Targeted metabolites in North Pacific surface-water particulate matter near 19°N (unamended control)

Surface seawater from 8 m depth at a subtropical North Pacific station was passed through a 100 µm mesh and its particulate fraction collected on 0.22 µm filters without any additions. Extracts were analysed by targeted HILIC LC-MS for a small panel of amino acids, nucleosides, a nucleobase and homarine (N-methylpicolinic acid), a compatible solute made by phytoplankton that bacteria can degrade. The sample serves as the unamended control for a homarine isotope-tracing experiment.

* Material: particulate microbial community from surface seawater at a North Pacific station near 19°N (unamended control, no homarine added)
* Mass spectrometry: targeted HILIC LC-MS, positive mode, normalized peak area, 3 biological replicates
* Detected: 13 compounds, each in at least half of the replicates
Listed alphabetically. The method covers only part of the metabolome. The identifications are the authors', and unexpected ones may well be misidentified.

* Adenosine
* Arginine
* Citrulline
* Cytosine
* Deoxyadenosine
* Glutamic acid
* Homarine
* Lysine
* Phenylalanine
* Proline
* Serine
* Tryptophan
* Tyrosine